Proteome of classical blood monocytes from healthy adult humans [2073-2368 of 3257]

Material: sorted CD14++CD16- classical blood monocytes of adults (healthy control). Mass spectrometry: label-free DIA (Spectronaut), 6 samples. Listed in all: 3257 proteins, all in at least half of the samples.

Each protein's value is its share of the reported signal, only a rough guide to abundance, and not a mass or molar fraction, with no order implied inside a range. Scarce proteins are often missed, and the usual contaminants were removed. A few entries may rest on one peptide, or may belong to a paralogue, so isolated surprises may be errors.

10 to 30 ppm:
  ABCD1 ATP-binding cassette sub-family D member 1
  ABHD10 Palmitoyl-protein thioesterase ABHD10, mitochondrial
  ACOX1 Peroxisomal acyl-coenzyme A oxidase 1
  ACSL5 Long-chain-fatty-acid--CoA ligase 5
  AGO2 Protein argonaute-2
  ALG5 Dolichyl-phosphate beta-glucosyltransferase
  ASPH Aspartyl/asparaginyl beta-hydroxylase
  ATP5F1E/ATP5F1EP2 ATP synthase F(1) complex subunit epsilon, mitochondrial
  ATP5MK ATP synthase F(0) complex subunit k, mitochondrial
  BAG5 BAG family molecular chaperone regulator 5
  BAZ1A Bromodomain adjacent to zinc finger domain protein 1A
  BCL2L13 Bcl-2-like protein 13
  BECN1 Beclin-1
  BICRA BRD4-interacting chromatin-remodeling complex-associated protein
  CAMK2D Calcium/calmodulin-dependent protein kinase type II subunit delta
  CARHSP1 Calcium-regulated heat-stable protein 1
  CBX5 Chromobox protein homolog 5
  CDC73 Parafibromin
  CDK5 Cyclin-dependent kinase 5
  CEPT1 Choline/ethanolaminephosphotransferase 1
  CERS2 Ceramide synthase 2
  CERT1 Ceramide transfer protein
  CHAMP1 Chromosome alignment-maintaining phosphoprotein 1
  CHORDC1 Cysteine and histidine-rich domain-containing protein 1
  CIAO2B Cytosolic iron-sulfur assembly component 2B
  CLU Clusterin
  COA6 Cytochrome c oxidase assembly factor 6 homolog
  COMMD2 COMM domain-containing protein 2
  COX7A2L Cytochrome c oxidase subunit 7A2-like, mitochondrial
  CRYZ Quinone oxidoreductase
  CUTA Protein CutA
  CUX1 Homeobox protein cut-like 1
  CZIB CXXC motif containing zinc binding protein
  DDX19B ATP-dependent RNA helicase DDX19B
  DNAJA3 DnaJ homolog subfamily A member 3, mitochondrial
  DTX3L E3 ubiquitin-protein ligase DTX3L
  ECI1 Enoyl-CoA delta isomerase 1, mitochondrial
  EIF2AK2 Interferon-induced, double-stranded RNA-activated protein kinase
  ELF1 ETS-related transcription factor Elf-1
  ETFDH Electron transfer flavoprotein-ubiquinone oxidoreductase, mitochondrial
  EXOC7 Exocyst complex component 7
  EXOSC2 Exosome complex component RRP4
  EXOSC3 Exosome complex component RRP40
  F5 Coagulation factor V
  FAF1 FAS-associated factor 1
  FHL1 Four and a half LIM domains protein 1
  FOXK1 Forkhead box protein K1
  GALNT2 Polypeptide N-acetylgalactosaminyltransferase 2
  GBE1 1,4-alpha-glucan-branching enzyme
  GBP1 Guanylate-binding protein 1
  GBP2 Guanylate-binding protein 2
  GFM1 Elongation factor G, mitochondrial
  GFUS GDP-L-fucose synthase
  GLG1 Golgi apparatus protein 1
  GTF2F1 General transcription factor IIF subunit 1
  GTPBP4 GTP-binding protein 4
  GYS1 Glycogen [starch] synthase, muscle
  HCCS Holocytochrome c-type synthase
  HIP1 Huntingtin-interacting protein 1
  HK2 Hexokinase-2
  HNMT Histamine N-methyltransferase
  HTATIP2 Protein HTATIP2
  HTT Huntingtin
  IDE Insulin-degrading enzyme
  IGHG1 Immunoglobulin heavy constant gamma 1
  IKBKG NF-kappa-B essential modulator
  IKZF1 DNA-binding protein Ikaros
  ILKAP Integrin-linked kinase-associated serine/threonine phosphatase 2C
  IMPA1 Inositol monophosphatase 1
  IRAK3 Interleukin-1 receptor-associated kinase 3
  ISOC1 Isochorismatase domain-containing protein 1
  ITGA5 Integrin alpha-5
  ITPA Inosine triphosphate pyrophosphatase
  KCNAB2 Voltage-gated potassium channel subunit beta-2
  KIF13B Kinesin-like protein KIF13B
  LAIR1/LAIR2 Leukocyte-associated immunoglobulin-like receptor 1
  LSM2 U6 snRNA-associated Sm-like protein LSm2
  LSM4 U6 snRNA-associated Sm-like protein LSm4
  LSM5 U6 snRNA-associated Sm-like protein LSm5
  LYPLAL1 Lysophospholipase-like protein 1
  MAFG Transcription factor MafG
  MAPKAPK2 MAP kinase-activated protein kinase 2
  MBNL1 Muscleblind-like protein 1
  MFAP1 Microfibrillar-associated protein 1
  MPG DNA-3-methyladenine glycosylase
  MYCBP2 E3 ubiquitin-protein ligase MYCBP2
  NAPG Gamma-soluble NSF attachment protein
  NBN Nibrin
  NCLN BOS complex subunit NCLN
  NIT2 Omega-amidase NIT2
  NUP85 Nuclear pore complex protein Nup85
  OAS3 2'-5'-oligoadenylate synthase 3
  OXCT1 Succinyl-CoA:3-ketoacid coenzyme A transferase 1, mitochondrial
  PARP9 Protein mono-ADP-ribosyltransferase PARP9
  PBDC1 Protein PBDC1
  PDPR Pyruvate dehydrogenase phosphatase regulatory subunit, mitochondrial
  PEF1 Peflin
  PELP1 Proline-, glutamic acid- and leucine-rich protein 1
  PFDN4 Prefoldin subunit 4
  PIK3R4 Phosphoinositide 3-kinase regulatory subunit 4
  PMPCB Mitochondrial-processing peptidase subunit beta
  PNKP Bifunctional polynucleotide phosphatase/kinase
  PNPLA6 Patatin-like phospholipase domain-containing protein 6
  POLD3 DNA polymerase delta subunit 3
  POLE3 DNA polymerase epsilon subunit 3
  PPP1R12C Protein phosphatase 1 regulatory subunit 12C
  PPP1R8 Nuclear inhibitor of protein phosphatase 1
  PQBP1 Polyglutamine-binding protein 1
  PRPSAP2 Phosphoribosyl pyrophosphate synthase-associated protein 2
  PSMD9 26S proteasome non-ATPase regulatory subunit 9
  PTDSS1 Phosphatidylserine synthase 1
  PTPN18 Tyrosine-protein phosphatase non-receptor type 18
  PTRH2 Peptidyl-tRNA hydrolase 2, mitochondrial
  PURA Transcriptional activator protein Pur-alpha
  PUS1 Pseudouridylate synthase 1 homolog
  RAB37 Ras-related protein Rab-37
  RASA3 Ras GTPase-activating protein 3
  RBM10 RNA-binding protein 10
  RBM15 RNA-binding protein 15
  RBM42 RNA-binding protein 42
  RDH14 Retinol dehydrogenase 14
  RETREG3 Reticulophagy regulator 3
  RGS14 Regulator of G-protein signaling 14
  RIN3 Ras and Rab interactor 3
  RNASE3 Eosinophil cationic protein
  RPP30 Ribonuclease P protein subunit p30
  RTCA RNA 3'-terminal phosphate cyclase
  RTF1 RNA polymerase-associated protein RTF1 homolog
  SAP30BP SAP30-binding protein
  SEC24A Protein transport protein Sec24A
  SLC39A11 Zinc transporter ZIP11
  SMAD9 Mothers against decapentaplegic homolog 9
  STOML2 Stomatin-like protein 2, mitochondrial
  STX12 Syntaxin-12
  SUMF2 Inactive C-alpha-formylglycine-generating enzyme 2
  SURF4 Surfeit locus protein 4
  TAPBP Tapasin
  TBC1D2 TBC1 domain family member 2A
  TBK1 Serine/threonine-protein kinase TBK1
  TBL2 Transducin beta-like protein 2
  TECR Very-long-chain enoyl-CoA reductase
  TIMM9 Mitochondrial import inner membrane translocase subunit Tim9
  TMEM33 Transmembrane protein 33
  TMX3 Protein disulfide-isomerase TMX3
  TNFAIP8 Tumor necrosis factor alpha-induced protein 8
  TRAPPC12 Trafficking protein particle complex subunit 12
  TRMT112 Multifunctional methyltransferase subunit TRM112-like protein
  UBE3A Ubiquitin-protein ligase E3A
  UBLCP1 Ubiquitin-like domain-containing CTD phosphatase 1
  UBXN4 UBX domain-containing protein 4
  UFD1 Ubiquitin recognition factor in ER-associated degradation protein 1
  USP24 Ubiquitin carboxyl-terminal hydrolase 24
  UTP15 U3 small nucleolar RNA-associated protein 15 homolog
  VNN2 Pantetheine hydrolase VNN2
  VPS33B Vacuolar protein sorting-associated protein 33B
  VPS36 Vacuolar protein-sorting-associated protein 36
  VPS51 Vacuolar protein sorting-associated protein 51 homolog
  WBP11 WW domain-binding protein 11
  WDR18 WD repeat-containing protein 18
  WDR37 WD repeat-containing protein 37
  WDR5 WD repeat-containing protein 5
  WTAP Pre-mRNA-splicing regulator WTAP
  ZC3H18 Zinc finger CCCH domain-containing protein 18
  ZC3H4 Zinc finger CCCH domain-containing protein 4
  ZW10 Centromere/kinetochore protein zw10 homolog

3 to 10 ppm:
  ABRACL Costars family protein ABRACL
  ALG1 Chitobiosyldiphosphodolichol beta-mannosyltransferase
  ANXA3 Annexin A3
  ARFGAP1 ADP-ribosylation factor GTPase-activating protein 1
  ARSA Arylsulfatase A
  ATM Serine-protein kinase ATM
  ATP6V0A1 V-type proton ATPase 116 kDa subunit a 1
  AUP1 Lipid droplet-regulating VLDL assembly factor AUP1
  BABAM1 BRISC and BRCA1-A complex member 1
  BABAM2 BRISC and BRCA1-A complex member 2
  BLMH Bleomycin hydrolase
  BORCS5 BLOC-1-related complex subunit 5
  C17orf75 Protein Njmu-R1
  CD47 Leukocyte surface antigen CD47
  CD99 CD99 antigen
  CDC40 Pre-mRNA-processing factor 17
  CHCHD2P9/CHCHD2 Putative coiled-coil-helix-coiled-coil-helix domain-containing protein CHCHD2P9, mitochondrial
  CHMP5 Charged multivesicular body protein 5
  CLASP2 CLIP-associating protein 2
  CMAS N-acylneuraminate cytidylyltransferase
  CMPK2 UMP-CMP kinase 2, mitochondrial
  CPSF3 Cleavage and polyadenylation specificity factor subunit 3
  CROCC Rootletin
  CUL5 Cullin-5
  CXorf38 Uncharacterized protein CXorf38
  CYBRD1 Plasma membrane ascorbate-dependent reductase CYBRD1
  CYRIA CYFIP-related Rac1 interactor A
  DENND10P1/DENND10 Putative DENN domain-containing protein 10 B
  DHX38 Pre-mRNA-splicing factor ATP-dependent RNA helicase PRP16
  DMXL2 DmX-like protein 2
  DNMT1 DNA (cytosine-5)-methyltransferase 1
  DNPEP Aspartyl aminopeptidase
  DPM1 Dolichol-phosphate mannosyltransferase subunit 1
  DYNLT1 Dynein light chain Tctex-type 1
  EBP 3-beta-hydroxysteroid-Delta(8),Delta(7)-isomerase
  ELP3 Elongator complex protein 3
  EMC3 ER membrane protein complex subunit 3
  EMILIN1 EMILIN-1
  EPB41L3 Band 4.1-like protein 3
  EPX Eosinophil peroxidase
  EXOSC6 Exosome complex component MTR3
  FAF2 FAS-associated factor 2
  FAM136A Protein FAM136A
  FAM98A Protein FAM98A
  FCHO1 F-BAR domain only protein 1
  FGD2 FYVE, RhoGEF and PH domain-containing protein 2
  FSCN1 Fascin
  GABARAP Gamma-aminobutyric acid receptor-associated protein
  GATAD2B Transcriptional repressor p66-beta
  GORASP2 Golgi reassembly-stacking protein 2
  GSTM4 Glutathione S-transferase Mu 4
  GTPBP1 GTP-binding protein 1
  HECTD3 E3 ubiquitin-protein ligase HECTD3
  IGF2R Cation-independent mannose-6-phosphate receptor
  INF2 Inverted formin-2
  IRF5 Interferon regulatory factor 5
  IWS1 Protein IWS1 homolog
  KGD4 Alpha-ketoglutarate dehydrogenase component 4
  LAMP1 Lysosome-associated membrane glycoprotein 1
  LPGAT1 Acyl-CoA:lysophosphatidylglycerol acyltransferase 1
  LSM7 U6 snRNA-associated Sm-like protein LSm7
  MAGOH Protein mago nashi homolog
  METTL9 Protein-L-histidine N-pros-methyltransferase
  MFN2 Mitofusin-2
  MLKL Mixed lineage kinase domain-like protein
  MRPL11 Large ribosomal subunit protein uL11m
  MRPL19 Large ribosomal subunit protein bL19m
  MRPL44 Large ribosomal subunit protein mL44
  MRPS18A Large ribosomal subunit protein mL66
  MRPS34 Small ribosomal subunit protein mS34
  MSH3 DNA mismatch repair protein Msh3
  MSH6 DNA mismatch repair protein Msh6
  NAT10 RNA cytidine acetyltransferase
  NCAPG Condensin complex subunit 3
  NDUFB9 NADH dehydrogenase [ubiquinone] 1 beta subcomplex subunit 9
  NEK7 Serine/threonine-protein kinase Nek7
  NELFA Negative elongation factor A
  NEXN Nexilin
  NFYC Nuclear transcription factor Y subunit gamma
  NHLRC2 NHL repeat-containing protein 2
  NIPSNAP3A Protein NipSnap homolog 3A
  NUP214 Nuclear pore complex protein Nup214
  PIN4 Peptidyl-prolyl cis-trans isomerase NIMA-interacting 4
  POFUT1 GDP-fucose protein O-fucosyltransferase 1
  POLR2L DNA-directed RNA polymerases I, II, and III subunit RPABC5
  RBM22 Pre-mRNA-splicing factor RBM22
  RBM26 RNA-binding protein 26
  RBMS1/RBMS3 RNA-binding motif, single-stranded-interacting protein 1
  RBMXL1 RNA binding motif protein, X-linked-like-1
  RDH11 Retinol dehydrogenase 11
  REL Proto-oncogene c-Rel
  RFC2 Replication factor C subunit 2
  RFT1 Man(5)GlcNAc(2)-PP-dolichol translocation protein RFT1
  RIPOR2 Rho family-interacting cell polarization regulator 2
  RMDN1 Regulator of microtubule dynamics protein 1
  RNASEL 2-5A-dependent ribonuclease
  SCLY Selenocysteine lyase
  SEH1L Nucleoporin SEH1
  SETD3 Actin-histidine N-methyltransferase
  SFT2D2 Vesicle transport protein SFT2B
  SLC25A12 Electrogenic aspartate/glutamate antiporter SLC25A12, mitochondrial
  SLC25A13 Electrogenic aspartate/glutamate antiporter SLC25A13, mitochondrial
  SLIRP SRA stem-loop-interacting RNA-binding protein, mitochondrial
  SMAP Small acidic protein
  SMARCB1 SWI/SNF-related matrix-associated actin-dependent regulator of chromatin subfamily B member 1
  SMS Spermine synthase
  SOD1 Superoxide dismutase [Cu-Zn]
  SORT1 Sortilin
  SRM Spermidine synthase
  SRSF5 Serine/arginine-rich splicing factor 5
  TBC1D15 TBC1 domain family member 15
  TERF2IP Telomeric repeat-binding factor 2-interacting protein 1
  THAP11 THAP domain-containing protein 11
  THUMPD1 THUMP domain-containing protein 1
  TICAM2/TMED7 TIR domain-containing adapter molecule 2
  TIMM50 Mitochondrial import inner membrane translocase subunit TIM50
  TIMM8A Mitochondrial import inner membrane translocase subunit Tim8 A
  TMEM258 Dolichyl-diphosphooligosaccharide--protein glycosyltransferase subunit TMEM258
  TMX4 Thioredoxin-related transmembrane protein 4
  TRAPPC2L Trafficking protein particle complex subunit 2-like protein
  TRRAP Transformation/transcription domain-associated protein
  TXNRD1 Thioredoxin reductase 1, cytoplasmic
  UBE2O (E3-independent) E2 ubiquitin-conjugating enzyme
  UBL5 Ubiquitin-like protein 5
  UGDH UDP-glucose 6-dehydrogenase
  UMPS Uridine 5'-monophosphate synthase
  USP3 Ubiquitin carboxyl-terminal hydrolase 3
  VBP1 Prefoldin subunit 3
  YKT6 Synaptobrevin homolog YKT6
  ZNF326 DBIRD complex subunit ZNF326
  ZNF512 Zinc finger protein 512